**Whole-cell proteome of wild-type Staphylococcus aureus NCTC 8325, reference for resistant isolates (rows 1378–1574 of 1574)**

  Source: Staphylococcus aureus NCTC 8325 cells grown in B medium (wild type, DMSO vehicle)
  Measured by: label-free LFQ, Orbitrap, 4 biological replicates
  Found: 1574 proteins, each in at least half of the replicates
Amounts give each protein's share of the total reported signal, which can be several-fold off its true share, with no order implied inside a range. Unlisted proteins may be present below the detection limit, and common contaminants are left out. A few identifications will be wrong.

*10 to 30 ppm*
  Energy-coupling factor transporter ATP-binding protein EcfA2 (ecfA2)
  Transcription factor FapR (fapR)
  Sulfur carrier protein FdhD (fdhD)
  Sensor histidine kinase GraS (graS)
  Gamma-hemolysin component C (hlgC)
  Heat-inducible transcription repressor HrcA (hrcA)
  Nickel-binding protein NikA (nikA)
  Ribonuclease P protein component (rnpA)
  Acetate CoA-transferase YdiF (SAOUHSC_00199)
  Choloylglycine hydrolase/NAAA C-terminal domain-containing protein (SAOUHSC_00247)
  NupC/NupG family nucleoside CNT transporter (SAOUHSC_00293)
  N-acetyltransferase domain-containing protein (SAOUHSC_00430)
  Uncharacterized protein (SAOUHSC_00618)
  N-acetyltransferase domain-containing protein (SAOUHSC_00663)
  Amino acid ABC transporter ATP-binding/permease protein (SAOUHSC_00693)
  PPC domain-containing protein (SAOUHSC_00702)
  Carnitine transport ATP-binding protein OpuCA (SAOUHSC_00731)
  Putative lipid kinase SAOUHSC_00736 (SAOUHSC_00736)
  Aminotransferase (SAOUHSC_00989)
  Putative acetyltransferase SAOUHSC_00995 (SAOUHSC_00995)
  DUF177 domain-containing protein (SAOUHSC_01077)
  Laccase domain protein (SAOUHSC_01152)
  UPF0122 protein SAOUHSC_01206 (SAOUHSC_01206)
  DUF1798 family protein (SAOUHSC_01464)
  DUF4930 family protein (SAOUHSC_01761)
  HAD family hydrolase (SAOUHSC_01835)
  Metal-dependent hydrolase (SAOUHSC_02006)
  Phage tail fiber protein, putative (SAOUHSC_02022)
  Conserved hypothetical phage protein (SAOUHSC_02073)
  Staphostatin A domain-containing protein (SAOUHSC_02129)
  Rhamnogalacturonase A/B/Epimerase-like pectate lyase domain-containing protein (SAOUHSC_02138)
  ABC transporter, ATP-binding protein, putative (SAOUHSC_02154)
  Phi PVL orf 13-like protein (SAOUHSC_02185)
  HD domain-containing protein (SAOUHSC_02324)
  Hydroxymethylpyrimidine/phosphomethylpyrimidine kinase (SAOUHSC_02330)
  PTS system mannitol-specific EIICB component (SAOUHSC_02400)
  PTS system lactose-specific EIICB component (SAOUHSC_02450)
  Alpha-acetolactate decarboxylase (SAOUHSC_02467)
  AAA+ ATPase domain-containing protein (SAOUHSC_02472)
  Hex regulon repressor, putative (SAOUHSC_02599)
  Membrane protein, putative (SAOUHSC_02658)
  Magnesium transporter CorA family protein (SAOUHSC_02660)
  uroporphyrinogen-III C-methyltransferase (SAOUHSC_02682)
  Sirohydrochlorin chelatase (SAOUHSC_02685)
  Formate/nitrite transporter, putative (SAOUHSC_02687)
  Amino acid ABC transproter, permease protein, putative (SAOUHSC_02698)
  Cation/H+ exchanger transmembrane domain-containing protein (SAOUHSC_02731)
  DUF1307 domain-containing protein (SAOUHSC_02759)
  VOC domain-containing protein (SAOUHSC_02828)
  Probable transglycosylase SceD (sceD)
  tRNA-specific adenosine deaminase (tadA)
  tRNA uridine(34) hydroxylase (trhO)
  UvrABC system protein C (uvrC)

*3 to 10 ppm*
  HTH-type transcriptional regulator ArcR (arcR)
  Argininosuccinate synthase (argG)
  Signal transduction histidine-protein kinase ArlS (arlS)
  3-dehydroquinate dehydratase (aroD)
  Accessory Sec system protein Asp1 (asp1)
  Metal-staphylopine import system ATP-binding protein CntD (cntD)
  Magnesium transport protein CorA (corA)
  4,4'-diapophytoene synthase (crtM)
  4,4'-diaponeurosporene oxygenase (crtP)
  Protein flp (flp)
  Auxiliary protein GraX (graX)
  Glycosyltransferase Gtf1 (gtf1)
  Gamma-hemolysin component B (hlgB)
  Heme sensor protein HssS (hssS)
  Ketol-acid reductoisomerase (NADP(+)) (ilvC)
  Iron-regulated surface determinant protein A (isdA)
  Iron-regulated surface determinant protein C (isdC)
  Transcriptional regulatory protein KdpE (kdpE)
  Antiholin-like protein LrgB (lrgB)
  Protein-arginine kinase activator protein (mcsA)
  Na(+)/H(+) antiporter subunit C1 (mnhC1)
  tRNA (mnm(5)s(2)U34)-methyltransferase (mnmM)
  Endonuclease III (nth)
  Release factor glutamine methyltransferase (prmC)
  Holliday junction resolvase RecU (recU)
  Large ribosomal subunit protein bL36 (rpmJ)
  Uncharacterized protein (SAOUHSC_00003)
  Homoserine O-acetyltransferase (SAOUHSC_00013)
  FAD/NAD(P)-binding domain-containing protein (SAOUHSC_00037)
  Uncharacterized lipoprotein SAOUHSC_00053 (SAOUHSC_00053)
  HTH araC/xylS-type domain-containing protein (SAOUHSC_00056)
  Peptidase M20 dimerisation domain-containing protein (SAOUHSC_00057)
  Phosphonate ABC transporter, substrate-binding protein, putative (SAOUHSC_00105)
  Capsular polysaccharide biosynthesis protein, putative (SAOUHSC_00114)
  Tyrosine-protein phosphatase (SAOUHSC_00116)
  Capsular polysaccharide biosynthesis protein Cap5D, putative (SAOUHSC_00117)
  Cap5L protein/glycosyltransferase, putative (SAOUHSC_00125)
  Capsular polysaccharide biosynthesis protein Cap8M (SAOUHSC_00126)
  Cap5O protein/UDP-N-acetyl-D-mannosaminuronic acid dehydrogenase (SAOUHSC_00128)
  UDP-N-acetylglucosamine 2-epimerase (non-hydrolyzing) (SAOUHSC_00129)
  Na+-translocating membrane potential-generating system MpsC domain-containing protein (SAOUHSC_00141)
  Putative long chain fatty acid-CoA ligase VraA (SAOUHSC_00144)
  Peptide ABC transporter, ATP-binding protein, putative (SAOUHSC_00167)
  Uncharacterized protein SAOUHSC_00172 (SAOUHSC_00172)
  DUF488 domain-containing protein (SAOUHSC_00202)
  PTS system component, putative (SAOUHSC_00215)
  HTH gntR-type domain-containing protein (SAOUHSC_00234)
  Peptidase C51 domain-containing protein (SAOUHSC_00256)
  Type VII secretion system extracellular protein C (SAOUHSC_00264)
  Uncharacterized protein (SAOUHSC_00267)
  Formate/nitrite transporter (SAOUHSC_00281)
  Luciferase-like domain-containing protein (SAOUHSC_00304)
  Protein-ADP-ribose hydrolase (SAOUHSC_00306)
  Deacetylase sirtuin-type domain-containing protein (SAOUHSC_00307)
  Efem/EfeO family lipoprotein (SAOUHSC_00325)
  ABC-2 transporter permease (SAOUHSC_00334)
  Phage protein (SAOUHSC_00376)
  DUF1304 domain-containing protein (SAOUHSC_00381)
  Uncharacterized lipoprotein SAOUHSC_00404 (SAOUHSC_00404)
  Transcriptional regulator, lysR family, putative (SAOUHSC_00434)
  Septum formation initiator family protein (SAOUHSC_00482)
  HTH gntR-type domain-containing protein (SAOUHSC_00497)
  NYN domain-containing protein (SAOUHSC_00514)
  Putative acetyl-CoA C-acetyltransferase VraB (SAOUHSC_00558)
  APC family permease (SAOUHSC_00569)
  Rrf2 family transcriptional regulator (SAOUHSC_00582)
  ABC transporter permease, putative (SAOUHSC_00668)
  N-acetyltransferase domain-containing protein (SAOUHSC_00687)
  HTH deoR-type domain-containing protein (SAOUHSC_00706)
  Glycosyltransferase 2-like domain-containing protein (SAOUHSC_00713)
  Chorismate binding enzyme, putative (SAOUHSC_00724)
  Threonine/serine exporter-like N-terminal domain-containing protein (SAOUHSC_00759)
  DUF1027 domain-containing protein (SAOUHSC_00862)
  Signal peptidase I (SAOUHSC_00902)
  ABC transmembrane type-1 domain-containing protein (SAOUHSC_00924)
  ABC transporter domain-containing protein (SAOUHSC_01021)
  RNA-binding S4 domain-containing protein (SAOUHSC_01156)
  YlbF family regulator (SAOUHSC_01270)
  Uncharacterized protein (SAOUHSC_01297)
  Probable queuosine precursor transporter (SAOUHSC_01440)
  ATP-dependent DNA helicase RecQ (SAOUHSC_01502)
  Helicase Helix-turn-helix domain-containing protein (SAOUHSC_01503)
  Conserved hypothetical phage protein (SAOUHSC_01572)
  Conserved hypothetical phage protein (SAOUHSC_01583)
  Putative aromatic acid exporter C-terminal domain-containing protein (SAOUHSC_01609)
  DUF910 family protein (SAOUHSC_01647)
  Methyltransferase domain-containing protein (SAOUHSC_01694)
  Transglycosylase domain protein (SAOUHSC_01840)
  Acetoin utilization protein AcuC (SAOUHSC_01849)
  Aminoglycoside phosphotransferase domain-containing protein (SAOUHSC_01866)
  Nudix hydrolase domain-containing protein (SAOUHSC_01913)
  Flavoprotein, epiD, putative (SAOUHSC_01950)
  Lantibiotic epidermin biosynthesis protein EpiB, putative (SAOUHSC_01952)
  histidine kinase (SAOUHSC_01981)
  Conserved hypothetical phage protein (SAOUHSC_02044)
  Phi ETA orf 25-like protein (SAOUHSC_02064)
  Phi PV83 orf 20-like protein (SAOUHSC_02069)
  Phi PVL orf 39-like protein (SAOUHSC_02074)
  YihY/virulence factor BrkB family protein (SAOUHSC_02097)
  UPF0421 protein SAOUHSC_02103 (SAOUHSC_02103)
  Pyrazinamidase/nicotinamidase, putative (SAOUHSC_02139)
  DUF1700 domain-containing protein (SAOUHSC_02148)
  HTH gntR-type domain-containing protein (SAOUHSC_02155)
  Conserved hypothetical phage protein (SAOUHSC_02205)
  Acetolactate synthase (SAOUHSC_02282)
  YdbS-like PH domain-containing protein (SAOUHSC_02307)
  HTH arsR-type domain-containing protein (SAOUHSC_02388)
  Uncharacterized protein (SAOUHSC_02401)
  Major facilitator superfamily (MFS) profile domain-containing protein (SAOUHSC_02420)
  DUF3885 domain-containing protein (SAOUHSC_02458)
  Acetolactate synthase, putative (SAOUHSC_02468)
  Uncharacterized protein (SAOUHSC_02471)
  N-acetyltransferase domain-containing protein (SAOUHSC_02551)
  Amino acid permease/ SLC12A domain-containing protein (SAOUHSC_02590)
  Peptidase M20 dimerisation domain-containing protein (SAOUHSC_02605)
  ABC transporter ATP-binding protein (SAOUHSC_02718)
  Positive transcriptional activator, putative (SAOUHSC_02726)
  Membrane protein, putative (SAOUHSC_02733)
  Membrane protein, putative (SAOUHSC_02753)
  Staphylopine dehydrogenase CntM (SAOUHSC_02768)
  Uncharacterized protein SAOUHSC_02783 (SAOUHSC_02783)
  HTH marR-type domain-containing protein (SAOUHSC_02819)
  ABC transporter domain-containing protein (SAOUHSC_02832)
  Uncharacterized protein (SAOUHSC_02858)
  UPF0291 protein SAOUHSC_02893 (SAOUHSC_02893)
  VOC domain-containing protein (SAOUHSC_02894)
  Anaerobic ribonucleoside-triphosphate reductase, putative (SAOUHSC_02942)
  DNA-binding response regulator, putative (SAOUHSC_02956)
  Neutral metalloproteinase (SAOUHSC_02971)
  Uncharacterized protein (SAOUHSC_02974)
  Flavin reductase like domain-containing protein (SAOUHSC_02995)
  N-acetyltransferase domain-containing protein (SAOUHSC_02997)
  Transcription regulator PadR N-terminal domain-containing protein (SAOUHSC_03027)
  DinB-like domain-containing protein (SAOUHSC_03028)
  HTH-type transcriptional regulator SarV (sarV)
  N-((2S)-2-amino-2-carboxyethyl)-L-glutamate dehydrogenase (sbnB)
  Protein translocase subunit SecA 2 (secA2)
  tRNA(Ile)-lysidine synthase (tilS)
  tRNA(Met) cytidine acetate ligase (tmcAL)
  Urease subunit alpha (ureC)
  Tyrosine recombinase XerC (xerC)

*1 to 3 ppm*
  Acyl-CoA dehydrogenase (SAOUHSC_00139)
  Formate dehydrogenase (SAOUHSC_00142)
  Uncharacterized protein (SAOUHSC_02596)